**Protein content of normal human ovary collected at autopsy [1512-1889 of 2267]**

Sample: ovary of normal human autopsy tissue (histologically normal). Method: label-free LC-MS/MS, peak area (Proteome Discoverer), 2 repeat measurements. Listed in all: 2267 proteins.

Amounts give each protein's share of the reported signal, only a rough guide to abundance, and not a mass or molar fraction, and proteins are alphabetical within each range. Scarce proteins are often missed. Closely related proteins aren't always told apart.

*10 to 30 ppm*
* ABCE1 (ATP-binding cassette sub-family E member 1)
* ACIN1 (Apoptotic chromatin condensation inducer in the nucleus)
* ACTR3B (Actin-related protein 3B)
* ADISSP (Adipose-secreted signaling protein)
* AGO3 (Protein argonaute-3)
* AIMP2 (Aminoacyl tRNA synthase complex-interacting multifunctional protein 2)
* ALDH16A1 (Aldehyde dehydrogenase family 16 member A1)
* ANKFY1 (Rabankyrin-5)
* AP1G2 (AP-1 complex subunit gamma-like 2)
* AP3S1 (AP-3 complex subunit sigma-1)
* APOBEC3C (DNA dC->dU-editing enzyme APOBEC-3C)
* APOC1 (Apolipoprotein C-I)
* ARMC10 (Armadillo repeat-containing protein 10)
* ARMT1 (Damage-control phosphatase ARMT1)
* ATRN (Attractin)
* BCAM (Basal cell adhesion molecule)
* BCKDHB (2-oxoisovalerate dehydrogenase subunit beta, mitochondrial)
* BTF3L4 (Transcription factor BTF3 homolog 4)
* BZW1 (eIF5-mimic protein 2)
* BZW2 (eIF5-mimic protein 1)
* C1RL (Complement C1r subcomponent-like protein)
* C8orf82 (UPF0598 protein C8orf82)
* CAMK1 (Calcium/calmodulin-dependent protein kinase type 1)
* CASK (Peripheral plasma membrane protein CASK)
* CBX5 (Chromobox protein homolog 5)
* CCAR2 (Cell cycle and apoptosis regulator protein 2)
* CCT6B (T-complex protein 1 subunit zeta-2)
* CD14 (Monocyte differentiation antigen CD14)
* CD163 (Scavenger receptor cysteine-rich type 1 protein M130)
* CD5L (CD5 antigen-like)
* CDC42BPA (Serine/threonine-protein kinase MRCK alpha)
* CDK5RAP3 (CDK5 regulatory subunit-associated protein 3)
* CFDP1 (Craniofacial development protein 1)
* CHMP6 (Charged multivesicular body protein 6)
* CMPK1 (UMP-CMP kinase)
* CNPY2 (Protein canopy homolog 2)
* COL16A1 (Collagen alpha-1(XVI) chain)
* COPB2 (Coatomer subunit beta')
* COPG1 (Coatomer subunit gamma-1)
* COPG2 (Coatomer subunit gamma-2)
* CPN1 (Carboxypeptidase N catalytic chain)
* CRTAC1 (Cartilage acidic protein 1)
* CTPS2 (CTP synthase 2)
* DAZAP1 (DAZ-associated protein 1)
* DCPS (m7GpppX diphosphatase)
* DDX19A (ATP-dependent RNA helicase DDX19A)
* DDX19B (ATP-dependent RNA helicase DDX19B)
* DDX3Y (ATP-dependent RNA helicase DDX3Y)
* DDX4 (Probable ATP-dependent RNA helicase DDX4)
* DGLUCY (D-glutamate cyclase, mitochondrial)
* DKC1 (H/ACA ribonucleoprotein complex subunit DKC1)
* DNAJA2 (DnaJ homolog subfamily A member 2)
* DNAJB1 (DnaJ homolog subfamily B member 1)
* DNAJC10 (DnaJ homolog subfamily C member 10)
* DUSP3 (Dual specificity protein phosphatase 3)
* DYNC1LI1 (Cytoplasmic dynein 1 light intermediate chain 1)
* EEA1 (Early endosome antigen 1)
* EFHD2 (EF-hand domain-containing protein D2)
* EIF1 (Eukaryotic translation initiation factor 1)
* EIF1B (Eukaryotic translation initiation factor 1b)
* EIF2B1 (Translation initiation factor eIF2B subunit alpha)
* EIF2S2 (Eukaryotic translation initiation factor 2 subunit 2)
* EIF3F (Eukaryotic translation initiation factor 3 subunit F)
* EIF3G (Eukaryotic translation initiation factor 3 subunit G)
* EIF3H (Eukaryotic translation initiation factor 3 subunit H)
* EIF4G2 (Eukaryotic translation initiation factor 4 gamma 2)
* ELOC (Elongin-C)
* ENG (Endoglin)
* ENPP1 (Ectonucleotide pyrophosphatase/phosphodiesterase family member 1)
* EPM2AIP1 (EPM2A-interacting protein 1)
* ESYT2 (Extended synaptotagmin-2)
* ETF1 (Eukaryotic peptide chain release factor subunit 1)
* FDPS (Farnesyl pyrophosphate synthase)
* FETUB (Fetuin-B)
* FLOT1 (Flotillin-1)
* FMR1 (Fragile X messenger ribonucleoprotein 1)
* FXR1 (RNA-binding protein FXR1)
* FXR2 (RNA-binding protein FXR2)
* GBE1 (1,4-alpha-glucan-branching enzyme)
* GCHFR (GTP cyclohydrolase 1 feedback regulatory protein)
* GFUS (GDP-L-fucose synthase)
* GLG1 (Golgi apparatus protein 1)
* GLRX (Glutaredoxin-1)
* GMPR (GMP reductase 1)
* GPC6 (Glypican-6)
* GRB2 (Growth factor receptor-bound protein 2)
* GSDME (Gasdermin-E)
* GSTK1 (Glutathione S-transferase kappa 1)
* HGS (Hepatocyte growth factor-regulated tyrosine kinase substrate)
* HYOU1 (Hypoxia up-regulated protein 1)
* IGFALS (Insulin-like growth factor-binding protein complex acid labile subunit)
* ITGA1 (Integrin alpha-1)
* KANK4 (KN motif and ankyrin repeat domain-containing protein 4)
* LAMA2 (Laminin subunit alpha-2)
* LAMTOR1 (Ragulator complex protein LAMTOR1)
* LAMTOR2 (Ragulator complex protein LAMTOR2)
* LMF2 (Lipase maturation factor 2)
* LRPAP1 (Alpha-2-macroglobulin receptor-associated protein)
* LRRC40 (Leucine-rich repeat-containing protein 40)
* LYVE1 (Lymphatic vessel endothelial hyaluronic acid receptor 1)
* MAN1A1 (Mannosyl-oligosaccharide 1,2-alpha-mannosidase IA)
* MAP3K20 (Mitogen-activated protein kinase kinase kinase 20)
* MAP3K3 (Mitogen-activated protein kinase kinase kinase 3)
* MARS1 (Methionine--tRNA ligase, cytoplasmic)
* MASP1 (Mannan-binding lectin serine protease 1)
* MICOS13 (MICOS complex subunit MIC13)
* MRC1 (Macrophage mannose receptor 1)
* MRPL12 (Large ribosomal subunit protein bL12m)
* MTSS1 (Protein MTSS 1)
* NAMPT (Nicotinamide phosphoribosyltransferase)
* NAPRT (Nicotinate phosphoribosyltransferase)
* NCKAP1 (Nck-associated protein 1)
* NES (Nestin)
* NIT1 (Deaminated glutathione amidase)
* NMT1 (Glycylpeptide N-tetradecanoyltransferase 1)
* NT5C2 (Cytosolic purine 5'-nucleotidase)
* NUCB1 (Nucleobindin-1)
* NUDT4 (Diphosphoinositol polyphosphate phosphohydrolase 2)
* NUP62 (Nuclear pore glycoprotein p62)
* P4HA1 (Prolyl 4-hydroxylase subunit alpha-1)
* PABPN1 (Polyadenylate-binding protein 2)
* PACSIN2 (Protein kinase C and casein kinase substrate in neurons protein 2)
* PACSIN3 (Protein kinase C and casein kinase substrate in neurons protein 3)
* PAIP1 (Polyadenylate-binding protein-interacting protein 1)
* PAK1 (Serine/threonine-protein kinase PAK 1)
* PAK2 (Serine/threonine-protein kinase PAK 2)
* PAK3 (Serine/threonine-protein kinase PAK 3)
* PARP2 (Poly [ADP-ribose] polymerase 2)
* PCCA (Propionyl-CoA carboxylase alpha chain, mitochondrial)
* PCNP (PEST proteolytic signal-containing nuclear protein)
* PDCD5 (Programmed cell death protein 5)
* PDLIM4 (PDZ and LIM domain protein 4)
* PIP4K2A (Phosphatidylinositol 5-phosphate 4-kinase type-2 alpha)
* PITHD1 (PITH domain-containing protein 1)
* PLCXD3 (PI-PLC X domain-containing protein 3)
* PLEKHA2 (Pleckstrin homology domain-containing family A member 2)
* PLP2 (Proteolipid protein 2)
* PLPBP (Pyridoxal phosphate homeostasis protein)
* PLXNB2 (Plexin-B2)
* PML (Protein PML)
* POR (NADPH--cytochrome P450 reductase)
* PPFIBP1 (Liprin-beta-1)
* PPP2R2D (Serine/threonine-protein phosphatase 2A 55 kDa regulatory subunit B delta isoform)
* PRKCD (Protein kinase C delta type)
* PRKCE (Protein kinase C epsilon type)
* PRKCH (Protein kinase C eta type)
* PRKG1 (cGMP-dependent protein kinase 1)
* PRKG2 (cGMP-dependent protein kinase 2)
* PRMT5 (Protein arginine N-methyltransferase 5)
* PROCR (Endothelial protein C receptor)
* PRPSAP1 (Phosphoribosyl pyrophosphate synthase-associated protein 1)
* PSMB9 (Proteasome subunit beta type-9)
* PSMC3 (26S proteasome regulatory subunit 6A)
* PSMD1 (26S proteasome non-ATPase regulatory subunit 1)
* PTPN11 (Tyrosine-protein phosphatase non-receptor type 11)
* PTPRA (Receptor-type tyrosine-protein phosphatase alpha)
* PUF60 (Poly(U)-binding-splicing factor PUF60)
* PURB (Transcriptional regulator protein Pur-beta)
* QPRT (Nicotinate-nucleotide pyrophosphorylase [carboxylating])
* RAB18 (Ras-related protein Rab-18)
* RCC1 (Regulator of chromosome condensation)
* RCC2 (Protein RCC2)
* RDH11 (Retinol dehydrogenase 11)
* ROCK1 (Rho-associated protein kinase 1)
* RPS23 (Small ribosomal subunit protein uS12)
* RPS24 (Small ribosomal subunit protein eS24)
* RRAGC (Ras-related GTP-binding protein C)
* SACM1L (Phosphatidylinositol-3-phosphatase SAC1)
* SAFB2 (Scaffold attachment factor B2)
* SART3 (Spliceosome associated factor 3, U4/U6 recycling protein)
* SBDS (Ribosome maturation protein SBDS)
* SCFD1 (Sec1 family domain-containing protein 1)
* SCUBE1 (Signal peptide, CUB and EGF-like domain-containing protein 1)
* SEC11A (Signal peptidase complex catalytic subunit SEC11A)
* SEC31A (Protein transport protein Sec31A)
* SELL (L-selectin)
* SF3A3 (Splicing factor 3A subunit 3)
* SFXN3 (Sideroflexin-3)
* SGCD (Delta-sarcoglycan)
* SGCE (Epsilon-sarcoglycan)
* SMC3 (Structural maintenance of chromosomes protein 3)
* SNX12 (Sorting nexin-12)
* SORBS3 (Vinexin)
* SPART (Spartin)
* SPTBN4 (Spectrin beta chain, non-erythrocytic 4)
* SRP54 (Signal recognition particle subunit SRP54)
* SRP68 (Signal recognition particle subunit SRP68)
* SRRT (Serrate RNA effector molecule homolog)
* SRSF9 (Serine/arginine-rich splicing factor 9)
* SSR4 (Translocon-associated protein subunit delta)
* STAT3 (Signal transducer and activator of transcription 3)
* SUMO1P1 (Small ubiquitin-related modifier 5)
* SVIL (Supervillin)
* TBC1D15 (TBC1 domain family member 15)
* TBL1XR1 (F-box-like/WD repeat-containing protein TBL1XR1)
* TM9SF2 (Transmembrane 9 superfamily member 2)
* TMX1 (Thioredoxin-related transmembrane protein 1)
* TOLLIP (Toll-interacting protein)
* TOP2B (DNA topoisomerase 2-beta)
* TRIM25 (E3 ubiquitin/ISG15 ligase TRIM25)
* TSN (Translin)
* TTC38 (Tetratricopeptide repeat protein 38)
* TTLL12 (Tubulin--tyrosine ligase-like protein 12)
* UBA3 (NEDD8-activating enzyme E1 catalytic subunit)
* UBA6 (Ubiquitin-like modifier-activating enzyme 6)
* UBE2L3 (Ubiquitin-conjugating enzyme E2 L3)
* UGGT2 (UDP-glucose:glycoprotein glucosyltransferase 2)
* UPF1 (Regulator of nonsense transcripts 1)
* UTRN (Utrophin)
* VAPA (Vesicle-associated membrane protein-associated protein A)
* VBP1 (Prefoldin subunit 3)
* XPNPEP1 (Xaa-Pro aminopeptidase 1)
* XPO7 (Exportin-7)
* YAP1 (Transcriptional coactivator YAP1)
* YBX3 (Y-box-binding protein 3)
* ZYX (Zyxin)

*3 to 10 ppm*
* ABI1 (Abl interactor 1)
* ABI2 (Abl interactor 2)
* ABI3BP (Target of Nesh-SH3)
* ADAR (Double-stranded RNA-specific adenosine deaminase)
* AFG3L2 (Mitochondrial inner membrane m-AAA protease component AFG3L2)
* AGFG1 (Arf-GAP domain and FG repeat-containing protein 1)
* AHSA1 (Activator of 90 kDa heat shock protein ATPase homolog 1)
* ALG2 (Alpha-1,3/1,6-mannosyltransferase ALG2)
* AMPD2 (AMP deaminase 2)
* ANO6 (Anoctamin-6)
* API5 (Apoptosis inhibitor 5)
* ARCN1 (Coatomer subunit delta)
* ARHGAP17 (Rho GTPase-activating protein 17)
* ASPM (Abnormal spindle-like microcephaly-associated protein)
* ATG3 (Ubiquitin-like-conjugating enzyme ATG3)
* BABAM2 (BRISC and BRCA1-A complex member 2)
* BAG2 (BAG family molecular chaperone regulator 2)
* BCS1L (Mitochondrial chaperone BCS1)
* BPHL (Serine hydrolase BPHL)
* BSG (Basigin)
* BUD31 (Protein BUD31 homolog)
* CCAR1 (Cell division cycle and apoptosis regulator protein 1)
* CCDC185 (Coiled-coil domain-containing protein 185)
* CCDC22 (Coiled-coil domain-containing protein 22)
* CCDC47 (PAT complex subunit CCDC47)
* CCDC88B (Coiled-coil domain-containing protein 88B)
* CCL21 (C-C motif chemokine 21)
* CHMP1B (Charged multivesicular body protein 1b)
* CKAP5 (Cytoskeleton-associated protein 5)
* CMC4 (Cx9C motif-containing protein 4)
* CNPY4 (Protein canopy homolog 4)
* COASY (Bifunctional coenzyme A synthase)
* COL4A1 (Collagen alpha-1(IV) chain)
* COPB1 (Coatomer subunit beta)
* COPE (Coatomer subunit epsilon)
* COQ9 (Ubiquinone biosynthesis protein COQ9, mitochondrial)
* CPA3 (Mast cell carboxypeptidase A)
* CREG1 (Protein CREG1)
* DCTN4 (Dynactin subunit 4)
* DHCR7 (7-dehydrocholesterol reductase)
* DMD (Dystrophin)
* DNAJC9 (DnaJ homolog subfamily C member 9)
* DPY30 (Protein dpy-30 homolog)
* EEF1E1 (Eukaryotic translation elongation factor 1 epsilon-1)
* EIF2S1 (Eukaryotic translation initiation factor 2 subunit 1)
* EIF6 (Eukaryotic translation initiation factor 6)
* EMILIN3 (EMILIN-3)
* EML3 (Echinoderm microtubule-associated protein-like 3)
* ERAP1 (Endoplasmic reticulum aminopeptidase 1)
* FGF2 (Fibroblast growth factor 2)
* FLII (Protein flightless-1 homolog)
* GARS1 (Glycine--tRNA ligase)
* GET3 (ATPase GET3)
* GGCT (Gamma-glutamylcyclotransferase)
* GMFB (Glia maturation factor beta)
* GORASP2 (Golgi reassembly-stacking protein 2)
* GPS1 (COP9 signalosome complex subunit 1)
* GSS (Glutathione synthetase)
* GULP1 (PTB domain-containing engulfment adapter protein 1)
* HAGH (Hydroxyacylglutathione hydrolase, mitochondrial)
* HEXB (Beta-hexosaminidase subunit beta)
* HMOX1 (Heme oxygenase 1)
* HTRA2 (Serine protease HTRA2, mitochondrial)
* ICAM1 (Intercellular adhesion molecule 1)
* IGFBP6 (Insulin-like growth factor-binding protein 6)
* ILKAP (Integrin-linked kinase-associated serine/threonine phosphatase 2C)
* IRF3 (Interferon regulatory factor 3)
* ISCU (Iron-sulfur cluster assembly enzyme ISCU)
* ITGA5 (Integrin alpha-5)
* KDELR1 (ER lumen protein-retaining receptor 1)
* KPNA4 (Importin subunit alpha-3)
* LYPLA1 (Acyl-protein thioesterase 1)
* MATN2 (Matrilin-2)
* MCCC1 (Methylcrotonoyl-CoA carboxylase subunit alpha, mitochondrial)
* MMP2 (72 kDa type IV collagenase)
* MRE11 (Double-strand break repair protein MRE11)
* MRI1 (Methylthioribose-1-phosphate isomerase)
* MTA1 (Metastasis-associated protein MTA1)
* MTA3 (Metastasis-associated protein MTA3)
* MTCH2 (Mitochondrial carrier homolog 2)
* MTX2 (Metaxin-2)
* MYADM (Myeloid-associated differentiation marker)
* NOLC1 (Nucleolar and coiled-body phosphoprotein 1)
* NRM (Nurim)
* NRP1 (Neuropilin-1)
* NUDT2 (Bis(5'-nucleosyl)-tetraphosphatase [asymmetrical])
* NUDT3 (Diphosphoinositol polyphosphate phosphohydrolase 1)
* NUP155 (Nuclear pore complex protein Nup155)
* NUP93 (Nuclear pore complex protein Nup93)
* OAT (Ornithine aminotransferase, mitochondrial)
* OCIAD1 (OCIA domain-containing protein 1)
* OPTN (Optineurin)
* OSTF1 (Osteoclast-stimulating factor 1)
* PCM1 (Pericentriolar material 1 protein)
* PDCD10 (Programmed cell death protein 10)
* PDPR (Pyruvate dehydrogenase phosphatase regulatory subunit, mitochondrial)
* PDS5B (Sister chromatid cohesion protein PDS5 homolog B)
* PEF1 (Peflin)
* PFAS (Phosphoribosylformylglycinamidine synthase)
* PGM3 (Phosphoacetylglucosamine mutase)
* PIR (Pirin)
* POFUT1 (GDP-fucose protein O-fucosyltransferase 1)
* PPAT (Amidophosphoribosyltransferase)
* PPIL1 (Peptidyl-prolyl cis-trans isomerase-like 1)
* PPP1R12B (Protein phosphatase 1 regulatory subunit 12B)
* PRKAA1 (5'-AMP-activated protein kinase catalytic subunit alpha-1)
* PRKRA (Interferon-inducible double-stranded RNA-dependent protein kinase activator A)
* PRRC1 (Protein PRRC1)
* PSMB4 (Proteasome subunit beta type-4)
* PTGFRN (Prostaglandin F2 receptor negative regulator)
* RAB34 (Ras-related protein Rab-34)
* RARRES2 (Retinoic acid receptor responder protein 2)
* RBM39 (RNA-binding protein 39)
* RBM4 (RNA-binding protein 4)
* RECQL (ATP-dependent DNA helicase Q1)
* REXO2 (Oligoribonuclease, mitochondrial)
* RPRD1A (Regulation of nuclear pre-mRNA domain-containing protein 1A)
* RRAGA (Ras-related GTP-binding protein A)
* RSL1D1 (Ribosomal L1 domain-containing protein 1)
* SAE1 (SUMO-activating enzyme subunit 1)
* SAMM50 (Sorting and assembly machinery component 50 homolog)
* SCUBE2 (Signal peptide, CUB and EGF-like domain-containing protein 2)
* SEC24C (Protein transport protein Sec24C)
* SEPHS1 (Selenide, water dikinase 1)
* SERPINA5 (Plasma serine protease inhibitor)
* SF3B2 (Splicing factor 3B subunit 2)
* SH3GLB2 (Endophilin-B2)
* SMARCA5 (SWI/SNF-related matrix-associated actin-dependent regulator of chromatin subfamily A member 5)
* SMOC2 (SPARC-related modular calcium-binding protein 2)
* SNRNP40 (U5 small nuclear ribonucleoprotein 40 kDa protein)
* SNX29 (Sorting nexin-29)
* SNX9 (Sorting nexin-9)
* SRP72 (Signal recognition particle subunit SRP72)
* STK24 (Serine/threonine-protein kinase 24)
* STOML2 (Stomatin-like protein 2, mitochondrial)
* STRAP (Serine-threonine kinase receptor-associated protein)
* STX7 (Syntaxin-7)
* STXBP3 (Syntaxin-binding protein 3)
* SUSD2 (Sushi domain-containing protein 2)
* SYNE2 (Nesprin-2)
* TBC1D4 (TBC1 domain family member 4)
* TBR1 (T-box brain protein 1)
* TCEAL3 (Transcription elongation factor A protein-like 3)
* TCEAL4 (Transcription elongation factor A protein-like 4)
* TGFBR3 (Transforming growth factor beta receptor type 3)
* TM7SF2 (Delta(14)-sterol reductase TM7SF2)
* TM9SF3 (Transmembrane 9 superfamily member 3)
* TMEM33 (Transmembrane protein 33)
* TNKS1BP1 (182 kDa tankyrase-1-binding protein)
* TNPO1 (Transportin-1)
* TOMM40 (Mitochondrial import receptor subunit TOM40 homolog)
* TRIP10 (Cdc42-interacting protein 4)
* TRMT112 (Multifunctional methyltransferase subunit TRM112-like protein)
* TUBG1 (Tubulin gamma-1 chain)
* TXNDC12 (Thioredoxin domain-containing protein 12)
* UBTF (Nucleolar transcription factor 1)
* UCHL3 (Ubiquitin carboxyl-terminal hydrolase isozyme L3)
* UNC45A (Protein unc-45 homolog A)
* VPS26A (Vacuolar protein sorting-associated protein 26A)
* WASF2 (Actin-binding protein WASF2)
* YARS1 (Tyrosine--tRNA ligase, cytoplasmic)
* ZNF512 (Zinc finger protein 512)